Vitis vinifera VIT_12s0121g00230 (Fn3_like domain-containing protein)

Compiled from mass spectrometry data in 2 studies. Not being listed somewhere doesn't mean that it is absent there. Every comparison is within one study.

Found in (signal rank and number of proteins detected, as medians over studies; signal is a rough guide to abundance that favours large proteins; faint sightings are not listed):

leaf petiole  #1700 of 3900 (1 study)
leaf  #1400 of 2300 (1 study)
leaf petiole (Vitis vinifera with Grapevine red blotch virus)  #2600 of 4000 (1 study)

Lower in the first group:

veraison vs pre-veraison — berry mesocarp of Niagara Rosada grapevine — 2.1× (n=3)
post-veraison vs pre-veraison — berry mesocarp of Niagara Rosada grapevine — 3.9× (n=3)
post-veraison vs veraison — berry mesocarp of Niagara Rosada grapevine — 1.8× (n=3)